Drosophila melanogaster GEO02620p1 (Dmel\CG42497)

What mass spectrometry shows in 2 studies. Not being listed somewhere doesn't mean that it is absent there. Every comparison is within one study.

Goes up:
P. entomophila infection (6 h) vs uninfected, in dissected guts of adult male Drosophila melanogaster: 1.9x (n=5)
P. entomophila infection (16 h) vs uninfected, in dissected guts of adult male Drosophila melanogaster: 1.8x (n=5)

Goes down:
salm knockdown vs wild type, in indirect flight muscles of adult Drosophila melanogaster: 2.8x (n=2)

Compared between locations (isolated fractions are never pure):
jump muscle vs flight muscle, in Drosophila melanogaster: 13x lower (n=2)